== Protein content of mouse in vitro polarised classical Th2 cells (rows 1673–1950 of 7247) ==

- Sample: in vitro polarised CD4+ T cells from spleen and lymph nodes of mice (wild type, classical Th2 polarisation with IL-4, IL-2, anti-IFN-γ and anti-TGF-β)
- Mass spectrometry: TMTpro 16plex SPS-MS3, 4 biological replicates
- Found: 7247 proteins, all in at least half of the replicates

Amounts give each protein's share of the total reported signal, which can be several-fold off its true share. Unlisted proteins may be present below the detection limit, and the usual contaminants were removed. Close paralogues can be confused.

rank	gene name	protein	abundance (ppm)
1673	Rab1b	Ras-related protein Rab-1B	140
1674	Sec22b	Vesicle-trafficking protein SEC22b	140
1675	Ptcd3	Small ribosomal subunit protein mS39	140
1676	Ptpn23	Tyrosine-protein phosphatase non-receptor type 23	140
1677	Fubp3	Far upstream element (FUSE) binding protein 3	140
1678	Ncor1	Nuclear receptor corepressor 1	140
1679	Rpl26	Large ribosomal subunit protein uL24	140
1680	Srfbp1	Serum response factor-binding protein 1	140
1681	Vps13a	Intermembrane lipid transfer protein VPS13A	140
1682	Commd6	COMM domain-containing protein 6	140
1683	Ilk	Scaffold protein ILK	140
1684	Rheb	GTP-binding protein Rheb	140
1685	Septin6	Septin-6	140
1686	Uqcrfs1	Cytochrome b-c1 complex subunit Rieske, mitochondrial	140
1687	Fanci	Fanconi anemia group I protein homolog	140
1688	Haus3	HAUS augmin-like complex subunit 3	140
1689	Mrpl40	Large ribosomal subunit protein mL40	140
1690	Arhgap30	Rho GTPase-activating protein 30	140
1691	Gcc2	GRIP and coiled-coil domain-containing protein 2	140
1692	Usp10	Ubiquitin carboxyl-terminal hydrolase 10	140
1693	Orc1	Origin recognition complex subunit 1	140
1694	Ifih1	Interferon-induced helicase C domain-containing protein 1	140
1695	Traf3ip3	TRAF3-interacting JNK-activating modulator	140
1696	Ccnt1	Cyclin-T1	140
1697	Tnfrsf8	Tumor necrosis factor receptor superfamily member 8	140
1698	Rnf40	E3 ubiquitin-protein ligase BRE1B	140
1699	Tfip11	Tuftelin-interacting protein 11	140
1700	Spen	Msx2-interacting protein	140
1701	Parn	Poly(A)-specific ribonuclease PARN	140
1702	Basp1	Brain acid soluble protein 1	140
1703	Nisch	Nischarin	140
1704	Qdpr	Dihydropteridine reductase	140
1705	Rps25	Small ribosomal subunit protein eS25	140
1706	Gak	Cyclin-G-associated kinase	140
1707	Man2b1	Lysosomal alpha-mannosidase	140
1708	Pcyt2	Ethanolamine-phosphate cytidylyltransferase	140
1709	Gps1	COP9 signalosome complex subunit 1	140
1710	Lman2	Vesicular integral-membrane protein VIP36	140
1711	Ssr1	Translocon-associated protein subunit alpha	140
1712	Psd4	PH and SEC7 domain-containing protein 4	140
1713	Zmynd8	Zinc finger, MYND-type containing 8	140
1714	Phpt1	14 kDa phosphohistidine phosphatase	140
1715	Ndufb8	NADH dehydrogenase [ubiquinone] 1 beta subcomplex subunit 8, mitochondrial	140
1716	Acaa2	3-ketoacyl-CoA thiolase, mitochondrial	140
1717	Sdhb	Succinate dehydrogenase [ubiquinone] iron-sulfur subunit, mitochondrial	140
1718	Uqcrc1	Cytochrome b-c1 complex subunit 1, mitochondrial	140
1719	Snrpa	U1 small nuclear ribonucleoprotein A	140
1720	Ccdc12	Coiled-coil domain-containing protein 12	140
1721	Ipo4	Importin-4	140
1722	Klhdc4	Kelch domain-containing protein 4	140
1723	Atl3	Atlastin-3	140
1724	Ppp4r2	Serine/threonine-protein phosphatase 4 regulatory subunit 2	140
1725	Ppif	Peptidyl-prolyl cis-trans isomerase F, mitochondrial	140
1726	Cdc23	Cell division cycle protein 23 homolog	140
1727	Card11	Caspase recruitment domain-containing protein 11	140
1728	Mier1	Mesoderm induction early response protein 1	140
1729	Sptlc2	Serine palmitoyltransferase 2	140
1730	Lamtor1	Ragulator complex protein LAMTOR1	140
1731	Rpl34	Large ribosomal subunit protein eL34	140
1732	Vapb	Vesicle-associated membrane protein-associated protein B	140
1733	Rps23	Small ribosomal subunit protein uS12	140
1734	Ikbkb	Inhibitor of nuclear factor kappa-B kinase subunit beta	140
1735	Sel1l	Protein sel-1 homolog 1	140
1736	Trmt10c	tRNA methyltransferase 10 homolog C	140
1737	Nup88	Nuclear pore complex protein Nup88	140
1738	Atg7	Ubiquitin-like modifier-activating enzyme ATG7	140
1739	Itgb1	Integrin beta-1	140
1740	Ppp2r5d	Serine/threonine-protein phosphatase 2A 56 kDa regulatory subunit	140
1741	Zbtb8os	Protein archease	140
1742	Crkl	Crk-like protein	140
1743	Rpp30	Ribonuclease P protein subunit p30	140
1744	Lamtor2	Ragulator complex protein LAMTOR2	130
1745	Dpf2	Zinc finger protein ubi-d4	130
1746	Anxa4	Annexin A4	130
1747	Lbr	Delta(14)-sterol reductase LBR	130
1748	Slc4a1ap	Solute carrier family 4 (anion exchanger), member 1, adaptor protein	130
1749	Ddx23	Probable ATP-dependent RNA helicase DDX23	130
1750	Ggct	Gamma-glutamylcyclotransferase	130
1751	Zc3h13	Zinc finger CCCH domain-containing protein 13	130
1752	Cnot10	CCR4-NOT transcription complex subunit 10	130
1753	Eny2	Transcription and mRNA export factor ENY2	130
1754	Igf2r	Cation-independent mannose-6-phosphate receptor	130
1755	Atg2b	Autophagy-related protein 2 homolog B	130
1756	Cog3	Conserved oligomeric Golgi complex subunit 3	130
1757	Pogz	Pogo transposable element with ZNF domain	130
1758	Rabgap1	Rab GTPase-activating protein 1	130
1759	Lrba	Lipopolysaccharide-responsive and beige-like anchor protein	130
1760	Slamf1	Signaling lymphocytic activation molecule	130
1761	Smap	Small acidic protein	130
1762	Q3TQI7	Splicing factor C9orf78 homolog	130
1763	Hus1	Checkpoint protein HUS1	130
1764	Tut7	Terminal uridylyltransferase 7	130
1765	Ahcyl1	S-adenosylhomocysteine hydrolase-like protein 1	130
1766	Tnip2	TNFAIP3-interacting protein 2	130
1767	Dhx30	ATP-dependent RNA helicase DHX30	130
1768	Snrpd2	Small nuclear ribonucleoprotein Sm D2	130
1769	Haus6	HAUS augmin-like complex, subunit 6	130
1770	Mcm3ap	Germinal-center associated nuclear protein	130
1771	Pck2	Phosphoenolpyruvate carboxykinase [GTP], mitochondrial	130
1772	Nfx1	Transcriptional repressor NF-X1	130
1773	Polr1g	DNA-directed RNA polymerase I subunit RPA34	130
1774	Pdpk1	3-phosphoinositide-dependent protein kinase 1	130
1775	Dimt1	Dimethyladenosine transferase	130
1776	Pcid2	PCI domain-containing protein 2	130
1777	B2m	Beta-2-microglobulin	130
1778	Hdgfl2	Hepatoma-derived growth factor-related protein 2	130
1779	Isyna1	Inositol-3-phosphate synthase 1	130
1780	Rab35	Ras-related protein Rab-35	130
1781	Trmt5	tRNA (guanine(37)-N(1))-methyltransferase	130
1782	Rab3gap1	Rab3 GTPase-activating protein catalytic subunit	130
1783	Swap70	Switch-associated protein 70	130
1784	Gatad2a	Transcriptional repressor p66 alpha	130
1785	Rel	Proto-oncogene c-Rel	130
1786	Sipa1	Signal-induced proliferation-associated protein 1	130
1787	Kbtbd11	Kelch repeat and BTB domain-containing protein 11	130
1788	Ppie	Peptidyl-prolyl cis-trans isomerase E	130
1789	Cisd2	CDGSH iron-sulfur domain-containing protein 2	130
1790	Emg1	Ribosomal RNA small subunit methyltransferase NEP1	130
1791	Anapc1	Anaphase-promoting complex subunit 1	130
1792	Grhpr	Glyoxylate reductase/hydroxypyruvate reductase	130
1793	Dnajc11	DnaJ homolog subfamily C member 11	130
1794	Ugp2	UTP--glucose-1-phosphate uridylyltransferase	130
1795	Ptk2b	Protein-tyrosine kinase 2-beta	130
1796	Tmem87a	Transmembrane protein 87A	130
1797	Herc4	Probable E3 ubiquitin-protein ligase HERC4	130
1798	Nudcd3	NudC domain-containing protein 3	130
1799	Lamp2	Lysosome-associated membrane glycoprotein 2	130
1800	Cdkn2aip	CDKN2A-interacting protein	130
1801	Ppp6c	Serine/threonine-protein phosphatase 6 catalytic subunit	130
1802	Gimap9	GTPase IMAP family member 9	130
1803	Gbe1	1,4-alpha-glucan-branching enzyme	130
1804	Lactb2	Endoribonuclease LACTB2	130
1805	Sec62	Translocation protein SEC62	130
1806	Fam107b	Protein FAM107B	130
1807	Sec24d	SEC24 homolog D, COPII coat complex component	130
1808	Gne	Bifunctional UDP-N-acetylglucosamine 2-epimerase/N-acetylmannosamine kinase	130
1809	Sipa1l1	Signal-induced proliferation-associated 1-like protein 1	130
1810	Tsfm	Elongation factor Ts, mitochondrial	130
1811	Psma2	Proteasome subunit alpha type-2	130
1812	Asl	Argininosuccinate lyase	130
1813	Gpatch8	G patch domain-containing protein 8	130
1814	Arhgap1	Rho GTPase-activating protein 1	130
1815	Atad3a	ATPase family AAA domain-containing protein 3A	130
1816	Dnpep	Aspartyl aminopeptidase	130
1817	Thada	tRNA (32-2'-O)-methyltransferase regulator THADA	130
1818	Camk4	Calcium/calmodulin-dependent protein kinase type IV	130
1819	Glyr1	Cytokine-like nuclear factor N-PAC	130
1820	Elob	Elongin-B	130
1821	Usp25	Ubiquitin carboxyl-terminal hydrolase 25	130
1822	Rbm22	Pre-mRNA-splicing factor RBM22	130
1823	Acp6	Lysophosphatidic acid phosphatase type 6	130
1824	Fkbp15	FK506-binding protein 15	130
1825	Ptpn11	Tyrosine-protein phosphatase non-receptor type 11	130
1826	Psmg1	Proteasome assembly chaperone 1	130
1827	Bach2	Transcription regulator protein BACH2	130
1828	Rxrb	Retinoic acid receptor RXR-beta	130
1829	Hadhb	Trifunctional enzyme subunit beta, mitochondrial	130
1830	Ankle2	Ankyrin repeat and LEM domain-containing protein 2	130
1831	Cwf19l1	CWF19-like protein 1	130
1832	Abcc1	Multidrug resistance-associated protein 1	130
1833	Cotl1	Coactosin-like protein	130
1834	Ndc80	Kinetochore protein NDC80 homolog	130
1835	Lnpep	Leucyl-cystinyl aminopeptidase	130
1836	Eif4enif1	Eukaryotic translation initiation factor 4E transporter	130
1837	Arid2	AT-rich interactive domain-containing protein 2	130
1838	Napg	Gamma-soluble NSF attachment protein	130
1839	Lnpk	Endoplasmic reticulum junction formation protein lunapark	130
1840	Helz	Probable helicase with zinc finger domain	130
1841	Uri1	Unconventional prefoldin RPB5 interactor	130
1842	Slc25a13	Electrogenic aspartate/glutamate antiporter SLC25A13, mitochondrial	130
1843	Cog1	Conserved oligomeric Golgi complex subunit 1	130
1844	Mtch2	Mitochondrial carrier homolog 2	130
1845	H1-4	Histone H1.4	130
1846	Eif4g3	Eukaryotic translation initiation factor 4 gamma 3	130
1847	Ctc1	CST complex subunit CTC1	130
1848	Nelfcd	Negative elongation factor D	130
1849	Sh3glb1	Endophilin-B1	120
1850	Rbm34	RNA-binding protein 34	120
1851	Cd47	Leukocyte surface antigen CD47	120
1852	Ddx52	Probable ATP-dependent RNA helicase DDX52	120
1853	Lims1	LIM and senescent cell antigen-like-containing domain protein 1	120
1854	Rcsd1	CapZ-interacting protein	120
1855	Ube2l3	Ubiquitin-conjugating enzyme E2 L3	120
1856	Cul5	Cullin-5	120
1857	Manf	Mesencephalic astrocyte-derived neurotrophic factor	120
1858	Naa30	N-alpha-acetyltransferase 30	120
1859	Rbm12	RNA-binding protein 12	120
1860	Ndufv1	NADH dehydrogenase [ubiquinone] flavoprotein 1, mitochondrial	120
1861	Nsun5	28S rRNA (cytosine-C(5))-methyltransferase	120
1862	Tomm22	Mitochondrial import receptor subunit TOM22 homolog	120
1863	Msto1	Protein misato homolog 1	120
1864	Noc4l	Nucleolar complex protein 4 homolog	120
1865	Rhot2	Mitochondrial Rho GTPase 2	120
1866	Naa16	N-alpha-acetyltransferase 16, NatA auxiliary subunit	120
1867	Impa2	Inositol monophosphatase 2	120
1868	Cdk5	Cyclin-dependent kinase 5	120
1869	Csnk2a2	Casein kinase II subunit alpha'	120
1870	Mov10	Putative helicase MOV-10	120
1871	Ncln	BOS complex subunit NCLN	120
1872	Arpc1a	Actin-related protein 2/3 complex subunit 1A	120
1873	Parp9	Protein mono-ADP-ribosyltransferase PARP9	120
1874	Exosc2	Exosome complex component RRP4	120
1875	Atp5pf	ATP synthase peripheral stalk subunit F6, mitochondrial	120
1876	Nemf	Ribosome quality control complex subunit NEMF	120
1877	Sgta	Small glutamine-rich tetratricopeptide repeat-containing protein alpha	120
1878	Mnat1	CDK-activating kinase assembly factor MAT1	120
1879	Ptpn7	Tyrosine-protein phosphatase non-receptor type 7	120
1880	Dpp9	Dipeptidyl peptidase 9	120
1881	Taf15	TAF15 RNA polymerase II, TATA box binding protein (TBP)-associated factor	120
1882	Tbc1d1	TBC1 domain family member 1	120
1883	Ldlr	Low-density lipoprotein receptor	120
1884	Nol8	Nucleolar protein 8	120
1885	Ercc3	General transcription and DNA repair factor IIH helicase/translocase subunit XPB	120
1886	Apip	Methylthioribulose-1-phosphate dehydratase	120
1887	Farp1	FERM, ARHGEF and pleckstrin domain-containing protein 1	120
1888	Ppp1r9b	Neurabin-2	120
1889	Gle1	mRNA export factor GLE1	120
1890	Washc4	WASH complex subunit 4	120
1891	Mre11	Double-strand break repair protein MRE11	120
1892	Agk	Acylglycerol kinase, mitochondrial	120
1893	Kdm3b	Lysine-specific demethylase 3B	120
1894	Ehd1	EH domain-containing protein 1	120
1895	Cycs	Cytochrome c, somatic	120
1896	Etfb	Electron transfer flavoprotein subunit beta	120
1897	Map4k1	Mitogen-activated protein kinase kinase kinase kinase 1	120
1898	Dynlrb1	Dynein light chain roadblock-type 1	120
1899	Slc7a5	Large neutral amino acids transporter small subunit 1	120
1900	Irf2bp1	Interferon regulatory factor 2-binding protein 1	120
1901	Golga5	Golgin subfamily A member 5	120
1902	Hpf1	Histone PARylation factor 1	120
1903	Rhof	Rho-related GTP-binding protein RhoF	120
1904	Skap2	Src kinase-associated phosphoprotein 2	120
1905	Gipc1	PDZ domain-containing protein GIPC1	120
1906	Atp6v1b2	V-type proton ATPase subunit B, brain isoform	120
1907	Ctcf	Transcriptional repressor CTCF	120
1908	Mtor	Serine/threonine-protein kinase mTOR	120
1909	Gnpat	Dihydroxyacetone phosphate acyltransferase	120
1910	Fkbp3	Peptidyl-prolyl cis-trans isomerase FKBP3	120
1911	Ncaph2	Condensin-2 complex subunit H2	120
1912	Mtmr9	Myotubularin-related protein 9	120
1913	Bop1	Ribosome biogenesis protein BOP1	120
1914	Itch	E3 ubiquitin-protein ligase Itchy	120
1915	Tex10	Testis-expressed protein 10	120
1916	Gadd45gip1	Large ribosomal subunit protein mL64	120
1917	Emd	Emerin	120
1918	Naa35	N-alpha-acetyltransferase 35, NatC auxiliary subunit	120
1919	Mta3	Metastasis-associated protein MTA3	120
1920	Ccnh	Cyclin-H	120
1921	Arid4b	AT-rich interactive domain-containing protein 4B	120
1922	Mrps6	Small ribosomal subunit protein bS6m	120
1923	Isy1	Pre-mRNA-splicing factor ISY1 homolog	120
1924	Zzef1	Zinc finger ZZ-type and EF-hand domain-containing protein 1	120
1925	Arfgap1	ADP-ribosylation factor GTPase-activating protein 1	120
1926	Leo1	RNA polymerase-associated protein LEO1	120
1927	Pdcd4	Programmed cell death protein 4	120
1928	Gtf2f1	General transcription factor IIF subunit 1	120
1929	Tbl1x	F-box-like/WD repeat-containing protein TBL1X	120
1930	Gpd1l	Glycerol-3-phosphate dehydrogenase 1-like protein	120
1931	Hook1	Protein Hook homolog 1	120
1932	Atad2b	ATPase family, AAA domain containing 2B	120
1933	Cetn2	Centrin-2	120
1934	Pwp1	Periodic tryptophan protein 1 homolog	120
1935	Prkab1	5'-AMP-activated protein kinase subunit beta-1	120
1936	Dera	Deoxyribose-phosphate aldolase	120
1937	Stxbp2	Syntaxin-binding protein 2	120
1938	Psme4	Proteasome activator complex subunit 4	120
1939	Rcl1	RNA 3'-terminal phosphate cyclase-like protein	120
1940	Ccdc22	Coiled-coil domain-containing protein 22	120
1941	Pfkm	ATP-dependent 6-phosphofructokinase, muscle type	120
1942	Urod	Uroporphyrinogen decarboxylase	120
1943	Smc6	Structural maintenance of chromosomes protein 6	120
1944	Slc25a1	Tricarboxylate transport protein, mitochondrial	120
1945	Synrg	Synergin gamma	120
1946	Chmp2a	Charged multivesicular body protein 2a	120
1947	Hdac7	Histone deacetylase 7	120
1948	Chd1l	Chromodomain-helicase-DNA-binding protein 1-like	120
1949	Rabep2	Rab GTPase-binding effector protein 2	120
1950	Naglu	Alpha-N-acetylglucosaminidase	120